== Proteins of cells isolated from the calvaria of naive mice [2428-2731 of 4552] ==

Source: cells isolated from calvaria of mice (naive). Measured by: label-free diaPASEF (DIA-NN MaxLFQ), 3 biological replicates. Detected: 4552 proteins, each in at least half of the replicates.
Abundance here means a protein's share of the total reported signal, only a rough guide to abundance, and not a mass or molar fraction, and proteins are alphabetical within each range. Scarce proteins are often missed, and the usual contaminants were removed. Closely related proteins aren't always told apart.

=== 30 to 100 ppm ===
Abcb7 (Iron-sulfur clusters transporter ABCB7, mitochondrial) [Q61102]; Abcd1 (ATP-binding cassette sub-family D member 1) [P48410]; Abr (Active breakpoint cluster region-related protein) [Q5SSL4]; Acaca (Acetyl-CoA carboxylase 1) [Q5SWU9]; Acap2 (Arf-GAP with coiled-coil, ANK repeat and PH domain-containing protein 2) [Q6ZQK5]; Ace (Angiotensin-converting enzyme) [P09470]; Ache (Acetylcholinesterase) [P21836]; Aco1 (Cytoplasmic aconitate hydratase) [P28271]; Alcam (CD166 antigen) [Q61490]; Aldh1a7 (Aldehyde dehydrogenase, cytosolic 1) [O35945]; Amdhd2 (N-acetylglucosamine-6-phosphate deacetylase) [Q8JZV7]; Ampd3 (AMP deaminase 3) [O08739]; Ankrd44 (Serine/threonine-protein phosphatase 6 regulatory ankyrin repeat subunit B) [B2RXR6]; Ano6 (Anoctamin-6) [Q6P9J9]; Ap3b1 (AP-3 complex subunit beta-1) [Q9Z1T1]; Ap3d1 (AP-3 complex subunit delta-1) [O54774]; Ap3m1 (AP-3 complex subunit mu-1) [Q9JKC8]; Apbb2 (Amyloid beta precursor protein binding family B member 2) [Q9DBR4]; Arfgef1 (Brefeldin A-inhibited guanine nucleotide-exchange protein 1) [G3X9K3]; Arid1b (AT-rich interactive domain-containing protein 1B) [E9Q4N7]; Arl1 (ADP-ribosylation factor-like protein 1) [P61211]; Arl6ip1 (ADP-ribosylation factor-like protein 6-interacting protein 1) [Q9JKW0]; Armc1 (Armadillo repeat-containing protein 1) [Q9D7A8]; Armc10 (Armadillo repeat-containing protein 10) [Q9D0L7]; Arpc5l (Actin-related protein 2/3 complex subunit 5-like protein) [Q9D898]; Arpp19 (cAMP-regulated phosphoprotein 19) [P56212]; Atp6v0a1 (V-type proton ATPase 116 kDa subunit a 1) [Q9Z1G4].
Atp8a1 (Phospholipid-transporting ATPase IA) [P70704]; Bbox1 (Gamma-butyrobetaine dioxygenase) [Q924Y0]; Bcl2l13 (Bcl-2-like protein 13) [P59017]; Bpnt1 (3'(2'),5'-bisphosphate nucleotidase 1) [Q9Z0S1]; Btk (Tyrosine-protein kinase BTK) [P35991]; Casp6 (Caspase-6) [O08738]; Casp7 (Caspase-7) [P97864]; Cavin1 (Caveolae-associated protein 1) [O54724]; Cbr3 (Carbonyl reductase [NADPH] 3) [Q8K354]; Cbx1 (Chromobox protein homolog 1) [P83917]; Ccdc82 (Coiled-coil domain-containing protein 82) [Q6PG04]; Ccnk (Cyclin-K) [O88874]; Ccs (Copper chaperone for superoxide dismutase) [Q9WU84]; Ccz1 (Vacuolar fusion protein CCZ1 homolog) [Q8C1Y8]; Cd2bp2 (CD2 antigen cytoplasmic tail-binding protein 2) [Q9CWK3]; Cd34 (Hematopoietic progenitor cell antigen CD34) [Q64314]; Cd38 (ADP-ribosyl cyclase/cyclic ADP-ribose hydrolase 1) [P56528]; Cdc42bpg (Serine/threonine-protein kinase MRCK gamma) [Q80UW5]; Cdh13 (Cadherin-13) [Q9WTR5]; Cdk5rap3 (CDK5 regulatory subunit-associated protein 3) [Q99LM2]; Cetn2 (Centrin-2) [Q9R1K9]; Cfdp1 (Craniofacial development protein 1) [O88271]; Chga (Chromogranin-A) [P26339]; Chmp1a (Charged multivesicular body protein 1a) [Q921W0]; Chmp1b1/Chmp1b2 (Charged multivesicular body protein 1B1) [Q99LU0]; Ciapin1 (Anamorsin) [Q8WTY4]; Clpx (ATP-dependent clpX-like chaperone, mitochondrial) [Q9JHS4].
Cluh (Clustered mitochondria protein homolog) [Q5SW19]; Cmtm7 (CKLF-like MARVEL transmembrane domain-containing protein 7) [Q9ESD6]; Cnpy4 (Protein canopy homolog 4) [Q8BQ47]; Cog2 (Conserved oligomeric Golgi complex subunit 2) [Q921L5]; Commd2 (COMM domain-containing protein 2) [Q8BXC6]; Cryl1 (Lambda-crystallin homolog) [Q99KP3]; Csnk1a1 (Casein kinase I isoform alpha) [Q8BK63]; Csnk2a2 (Casein kinase II subunit alpha') [O54833]; Cst3 (Cystatin-C) [P21460]; Ctps1 (CTP synthase 1) [P70698]; Cul1 (Cullin-1) [Q9WTX6]; Cul3 (Cullin-3) [Q9JLV5]; Cyfip1 (Cytoplasmic FMR1-interacting protein 1) [Q7TMB8]; Daglb (Diacylglycerol lipase-beta) [Q91WC9]; Dbt (Lipoamide acyltransferase component of branched-chain alpha-keto acid dehydrogenase complex, mitochondrial) [P53395]; Def6 (Differentially expressed in FDCP 6) [Q8C2K1]; Derpc (Decreased expression in renal and prostate cancer protein) [P0CG14]; Dguok (Deoxyguanosine kinase, mitochondrial) [Q9QX60]; Dnah12 (Dynein axonemal heavy chain 12) [Q3V0Q1]; Dnajc2 (DnaJ homolog subfamily C member 2) [P54103]; Dnajc3 (DnaJ homolog subfamily C member 3) [Q91YW3]; Dnttip2 (Deoxynucleotidyltransferase terminal-interacting protein 2) [Q8R2M2]; Dock10 (Dedicator of cytokinesis protein 10) [Q8BZN6]; Ebp (3-beta-hydroxysteroid-Delta(8),Delta(7)-isomerase) [P70245]; Ecpas (Proteasome adapter and scaffold protein ECM29) [Q6PDI5]; Edf1 (Endothelial differentiation-related factor 1) [Q9JMG1]; Ehd3 (EH domain-containing protein 3) [Q9QXY6].
Eif2b1 (Translation initiation factor eIF2B subunit alpha) [Q99LC8]; Emc2 (ER membrane protein complex subunit 2) [Q9CRD2]; Eml4 (Echinoderm microtubule-associated protein-like 4) [Q3UMY5]; Enoph1 (Enolase-phosphatase E1) [Q8BGB7]; Epdr1 (Mammalian ependymin-related protein 1) [Q99M71]; Erlin2 (Erlin-2) [Q8BFZ9]; Fam50a (Protein FAM50A) [Q9WV03]; Fap (Prolyl endopeptidase FAP) [P97321]; Fbln7 (Fibulin-7) [Q501P1]; Fbxo41 (F-box only protein 41) [Q6NS60]; Fcgr2 (Low affinity immunoglobulin gamma Fc region receptor II) [P08101]; Fpr1 (fMet-Leu-Phe receptor) [P33766]; Frg1 (Protein FRG1) [P97376]; Frmpd4 (FERM and PDZ domain-containing protein 4) [A2AFR3]; G3bp2 (Ras GTPase-activating protein-binding protein 2) [P97379]; Galk2 (N-acetylgalactosamine kinase) [Q68FH4]; Gbf1 (Golgi-specific brefeldin A-resistance guanine nucleotide exchange factor 1) [Q6DFZ1]; Gfm1 (Elongation factor G, mitochondrial) [Q8K0D5]; Glmp (Glycosylated lysosomal membrane protein) [Q9JHJ3]; Gnaq (Guanine nucleotide-binding protein G(q) subunit alpha) [P21279]; Gorasp2 (Golgi reassembly-stacking protein 2) [Q99JX3]; Gp1ba (Platelet glycoprotein Ib alpha chain) [O35930]; Gp1bb (Platelet glycoprotein Ib beta chain) [P56400]; Gp5 (Platelet glycoprotein V) [O08742]; Gpaa1 (GPI-anchor transamidase component GPAA1) [Q9WTK3]; Grhl2 (Grainyhead-like protein 2 homolog) [Q8K5C0]; Gripap1 (GRIP1-associated protein 1) [Q8VD04].
Grn (Progranulin) [P28798]; Gsdme (Gasdermin-E) [Q9Z2D3]; Gss (Glutathione synthetase) [P51855]; H6pd (GDH/6PGL endoplasmic bifunctional protein) [Q8CFX1]; Hdac2 (Histone deacetylase 2) [P70288]; Hdhd2 (Haloacid dehalogenase-like hydrolase domain-containing protein 2) [Q3UGR5]; Hdhd5 (Haloacid dehalogenase-like hydrolase domain-containing 5) [Q91WM2]; Hectd4 (HECT domain E3 ubiquitin protein ligase 4) [E9Q2E4]; Hells (Lymphocyte-specific helicase) [Q60848]; Hnrnpll (Heterogeneous nuclear ribonucleoprotein L-like) [Q921F4]; Hsdl1 (Inactive hydroxysteroid dehydrogenase-like protein 1) [Q8BTX9]; Hspb1 (Heat shock protein beta-1) [P14602]; Ifi30 (Gamma-interferon-inducible lysosomal thiol reductase) [Q9ESY9]; Ifi35 (Interferon-induced 35 kDa protein homolog) [Q9D8C4]; Igkc (Immunoglobulin kappa constant) [P01837]; Igkv10-96 (Immunoglobulin kappa variable 10-96) [A0A140T8M1]; Ik (Protein Red) [Q9Z1M8]; Ints6 (Integrator complex subunit 6) [Q6PCM2]; Ist1 (IST1 homolog) [Q9CX00]; Itgad (Integrin alpha-D) [Q3V0T4]; Itih5 (Inter-alpha-trypsin inhibitor heavy chain H5) [Q8BJD1]; Jpt2 (Jupiter microtubule associated homolog 2) [Q6PGH2]; Kif3a (Kinesin-like protein KIF3A) [P28741]; Klkb1 (Plasma kallikrein) [P26262]; Lamb1 (Laminin subunit beta-1) [P02469]; Lancl2 (LanC-like protein 2) [Q9JJK2]; Lpcat3 (Lysophospholipid acyltransferase 5) [Q91V01].
Lrrfip2 (Leucine-rich repeat flightless-interacting protein 2) [Q91WK0]; Luc7l3 (Luc7-like protein 3) [Q5SUF2]; Maob (Amine oxidase [flavin-containing] B) [Q8BW75]; Marf1 (Meiosis regulator and mRNA stability factor 1) [Q8BJ34]; Mb (Myoglobin) [P04247]; Mboat7 (Membrane-bound acylglycerophosphatidylinositol O-acyltransferase MBOAT7) [Q8CHK3]; Mecr (Enoyl-[acyl-carrier-protein] reductase, mitochondrial) [Q9DCS3]; Mettl9 (Protein-L-histidine N-pros-methyltransferase) [Q9EPL4]; Mfsd6 (Major facilitator superfamily domain-containing protein 6) [Q8CBH5]; Mgll (Monoglyceride lipase) [O35678]; Mgst3 (Glutathione S-transferase 3, mitochondrial) [Q9CPU4]; Mien1 (Migration and invasion enhancer 1) [Q9CQ86]; Mmp2 (72 kDa type IV collagenase) [P33434]; Morc3 (MORC family CW-type zinc finger protein 3) [F7BJB9]; Mpdu1 (Mannose-P-dolichol utilization defect 1 protein) [Q9R0Q9]; Mpp3 (MAGUK p55 subfamily member 3) [O88910]; Mrc2 (C-type mannose receptor 2) [Q64449]; Mre11 (Double-strand break repair protein MRE11) [Q61216]; Mrpl12 (Large ribosomal subunit protein bL12m) [Q9DB15]; Mrpl17 (Large ribosomal subunit protein bL17m) [Q9D8P4]; Mrpl45 (Large ribosomal subunit protein mL45) [Q9D0Q7]; Mrps27 (Small ribosomal subunit protein mS27) [Q8BK72]; Msh3 (DNA mismatch repair protein Msh3) [P13705]; Mt-Cyb (Cytochrome b) [P00158]; Mtmr3 (Phosphatidylinositol-3,5-bisphosphate 3-phosphatase MTMR3) [Q8K296]; Mycbp (c-Myc-binding protein) [Q9EQS3]; Naa10 (N-alpha-acetyltransferase 10) [Q9QY36].
Naglu (Alpha-N-acetylglucosaminidase) [O88325]; Napg (Gamma-soluble NSF attachment protein) [Q9CWZ7]; Nat2 (Arylamine N-acetyltransferase 2) [P50295]; Ndufb3 (NADH dehydrogenase [ubiquinone] 1 beta subcomplex subunit 3) [Q9CQZ6]; Ndufb9 (NADH dehydrogenase [ubiquinone] 1 beta subcomplex subunit 9) [Q9CQJ8]; Nek7 (Serine/threonine-protein kinase Nek7) [Q9ES74]; Nelfb (Negative elongation factor B) [Q8C4Y3]; Nhlrc2 (NHL repeat-containing protein 2) [Q8BZW8]; Nipsnap3b (Protein NipSnap homolog 3B) [Q9CQE1]; Nop2 (28S rRNA (cytosine-C(5))-methyltransferase) [Q922K7]; Nudt4 (Diphosphoinositol polyphosphate phosphohydrolase 2) [Q8R2U6]; Ogfr (Opioid growth factor receptor) [Q99PG2]; Osbp (Oxysterol-binding protein 1) [Q3B7Z2]; Otud5 (OTU domain-containing protein 5) [Q3U2S4]; P06344 (H-2 class II histocompatibility antigen, A-U beta chain); P2rx4 (P2X purinoceptor 4) [Q9JJX6]; P4ha1 (Prolyl 4-hydroxylase subunit alpha-1) [Q60715]; Pacs1 (Phosphofurin acidic cluster sorting protein 1) [Q8K212]; Paox (Peroxisomal N(1)-acetyl-spermine/spermidine oxidase) [Q8C0L6]; Pc (Pyruvate carboxylase, mitochondrial) [Q05920]; Pcnt (Pericentrin) [P48725]; Pdcl3 (Phosducin-like protein 3) [Q8BVF2]; Pde6d (Retinal rod rhodopsin-sensitive cGMP 3',5'-cyclic phosphodiesterase subunit delta) [O55057]; Pdxk (Pyridoxal kinase) [Q8K183]; Pin4 (Peptidyl-prolyl cis-trans isomerase NIMA-interacting 4) [Q9CWW6]; Pip4k2a (Phosphatidylinositol 5-phosphate 4-kinase type-2 alpha) [O70172]; Pip5k1b (Phosphatidylinositol 4-phosphate 5-kinase type-1 beta) [P70181].
Pkn2 (Serine/threonine-protein kinase N2) [Q8BWW9]; Plaur (Urokinase plasminogen activator surface receptor) [P35456]; Plcb3 (1-phosphatidylinositol 4,5-bisphosphate phosphodiesterase beta-3) [P51432]; Plekha2 (Pleckstrin homology domain-containing family A member 2) [Q9ERS5]; Plekhf2 (Pleckstrin homology domain-containing family F member 2) [Q91WB4]; Plekho2 (Pleckstrin homology domain-containing family O member 2) [Q8K124]; Plgrkt (Plasminogen receptor (KT)) [Q9D3P8]; Plrg1 (Pleiotropic regulator 1) [Q922V4]; Plxnb2 (Plexin-B2) [B2RXS4]; Poldip3 (Polymerase delta-interacting protein 3) [Q8BG81]; Polr2d (DNA-directed RNA polymerase II subunit RPB4) [Q9D7M8]; Polr2g (DNA-directed RNA polymerase II subunit RPB7) [P62488]; Pqbp1 (Polyglutamine-binding protein 1) [Q91VJ5]; Prorsd1 (Prolyl-tRNA synthetase associated domain-containing protein 1) [Q9D820]; Prpf4 (U4/U6 small nuclear ribonucleoprotein Prp4) [Q9DAW6]; Prpsap2 (Phosphoribosyl pyrophosphate synthase-associated protein 2) [Q8R574]; Psme3ip1 (PSME3-interacting protein) [Q91WE2]; Pstpip2 (Proline-serine-threonine phosphatase-interacting protein 2) [Q99M15]; Ptgr2 (Prostaglandin reductase 2) [Q8VDQ1]; Ptgr3 (Prostaglandin reductase-3) [Q8BGC4]; Ptk7 (Inactive tyrosine-protein kinase 7) [Q8BKG3]; Pum3 (Pumilio homolog 3) [Q8BKS9]; Pura (Transcriptional activator protein Pur-alpha) [P42669]; Pwp1 (Periodic tryptophan protein 1 homolog) [Q99LL5]; Pxn (Paxillin) [Q8VI36]; Pygm (Glycogen phosphorylase, muscle form) [Q9WUB3]; Rab5a (Ras-related protein Rab-5A) [Q9CQD1].
Rad21 (Double-strand-break repair protein rad21 homolog) [Q61550]; Rae1 (mRNA export factor) [Q8C570]; Rap1gds1 (Rap1 GTPase-GDP dissociation stimulator 1) [E9Q912]; Rap2b (Ras-related protein Rap-2b) [P61226]; Rassf2 (Ras association domain-containing protein 2) [Q8BMS9]; Raver1 (Ribonucleoprotein PTB-binding 1) [Q9CW46]; Rbm38 (RNA-binding protein 38) [Q62176]; Reep5 (Receptor expression-enhancing protein 5) [Q60870]; Rer1 (Protein RER1) [Q9CQU3]; Rfc1 (Replication factor C subunit 1) [P35601]; Rgn (Regucalcin) [Q64374]; Rhot1 (Mitochondrial Rho GTPase 1) [Q8BG51]; Rhot2 (Mitochondrial Rho GTPase 2) [Q8JZN7]; Ripk3 (Receptor-interacting serine/threonine-protein kinase 3) [Q9QZL0]; Rnaseh2b (Ribonuclease H2 subunit B) [Q80ZV0]; Rock1 (Rho-associated protein kinase 1) [P70335]; Rpl22l1 (Ribosomal protein eL22-like 1) [Q9D7S7]; Rpl37a (Large ribosomal subunit protein eL43) [P61514]; Rsl1d1 (Ribosomal L1 domain-containing protein 1) [Q8BVY0]; Samd9l (Sterile alpha motif domain-containing protein 9-like) [Q69Z37]; Samsn1 (SAM domain-containing protein SAMSN-1) [P57725]; Scarb2 (Lysosome membrane protein 2) [O35114]; Scrib (Protein scribble homolog) [Q80U72]; Sdhd (Succinate dehydrogenase [ubiquinone] cytochrome b small subunit, mitochondrial) [Q9CXV1]; Sec61a2 (Protein transport protein Sec61 subunit alpha isoform 2) [Q9JLR1]; Sec62 (Translocation protein SEC62) [Q8BU14]; Septin1 (Septin-1) [P42209].
Serpina3k (Serine protease inhibitor A3K) [P07759]; Serpine2 (Glia-derived nexin) [Q07235]; Slc16a7 (Monocarboxylate transporter 2) [O70451]; Slirp (SRA stem-loop-interacting RNA-binding protein, mitochondrial) [Q9D8T7]; Smpd2 (Sphingomyelin phosphodiesterase 2) [O70572]; Sorl1 (Sortilin-related receptor) [O88307]; Specc1 (Cytospin-B) [Q5SXY1]; Spp1 (Osteopontin) [P10923]; Spr (Sepiapterin reductase) [Q64105]; Srprb (Signal recognition particle receptor subunit beta) [P47758]; Stag2 (Cohesin subunit SA-2) [O35638]; Stat6 (Signal transducer and transcription activator 6) [P52633]; Stoml2 (Stomatin-like protein 2, mitochondrial) [Q99JB2]; Sts (Steryl-sulfatase) [P50427]; Stx12 (Syntaxin-12) [Q9ER00]; Stxbp3 (Syntaxin-binding protein 3) [Q60770]; Surf1 (Surfeit locus protein 1) [P09925]; Surf6 (Surfeit locus protein 6) [P70279]; Svil (Supervillin) [Q8K4L3]; Synj2 (Synaptojanin-2) [Q9D2G5]; Sypl1 (Synaptophysin-like protein 1) [O09117]; Tapt1 (Transmembrane anterior posterior transformation protein 1) [Q4VBD2]; Tbl2 (Transducin beta-like protein 2) [Q9R099]; Tifa (TRAF-interacting protein with FHA domain-containing protein A) [Q793I8]; Timeless (Protein timeless homolog) [Q9R1X4]; Timm8b (Mitochondrial import inner membrane translocase subunit Tim8 B) [P62077]; Tlr13 (Toll-like receptor 13) [Q6R5N8].
Tmed2 (Transmembrane emp24 domain-containing protein 2) [Q9R0Q3]; Tmed3 (Transmembrane emp24 domain-containing protein 3) [Q78IS1]; Tmem167a (Protein kish-A) [Q9CR64]; Tpp1 (Tripeptidyl-peptidase 1) [O89023]; Tra2a (Transformer-2 protein homolog alpha) [Q6PFR5]; Trappc6b (Trafficking protein particle complex subunit 6B) [Q9D289]; Trir (Telomerase RNA component interacting RNase) [Q9D735]; Trnt1 (CCA tRNA nucleotidyltransferase 1, mitochondrial) [Q8K1J6]; Tsg101 (Tumor susceptibility gene 101 protein) [Q61187]; Tsnax (Translin-associated protein X) [Q9QZE7]; Tubb3 (Tubulin beta-3 chain) [Q9ERD7]; Txndc11 (Thioredoxin domain-containing protein 11) [Q8K2W3]; Txnrd2 (Thioredoxin reductase 2, mitochondrial) [Q9JLT4]; Uba5 (Ubiquitin-like modifier-activating enzyme 5) [Q8VE47]; Ube2z (Ubiquitin-conjugating enzyme E2 Z) [Q3UE37]; Ubl5 (Ubiquitin-like protein 5) [Q9EPV8]; Ubqln2 (Ubiquilin-2) [Q9QZM0]; Ubxn7 (UBX domain-containing protein 7) [Q6P5G6]; Usp47 (Ubiquitin carboxyl-terminal hydrolase 47) [Q8BY87]; Vac14 (Protein VAC14 homolog) [Q80WQ2]; Vcam1 (Vascular cell adhesion protein 1) [P29533]; Vma21 (Vacuolar ATPase assembly integral membrane protein Vma21) [Q78T54]; Vps36 (Vacuolar protein-sorting-associated protein 36) [Q91XD6]; Vps4a (Vacuolar protein sorting-associated protein 4A) [Q8VEJ9]; Vwf (von Willebrand factor) [Q8CIZ8]; Wbp11 (WW domain-binding protein 11) [Q923D5]; Wbp2 (WW domain-binding protein 2) [P97765].
Wdfy4 (WD repeat- and FYVE domain-containing protein 4) [E9Q2M9]; Wdr18 (WD repeat-containing protein 18) [Q4VBE8]; Yme1l1 (ATP-dependent zinc metalloprotease YME1L1) [O88967]; Zc3h4 (Zinc finger CCCH domain-containing protein 4) [Q6ZPZ3]; Zfp292 (Zinc finger protein 292) [Q9Z2U2]; Zfr (Zinc finger RNA-binding protein) [O88532]; Zranb2 (Zinc finger Ran-binding domain-containing protein 2) [Q9R020].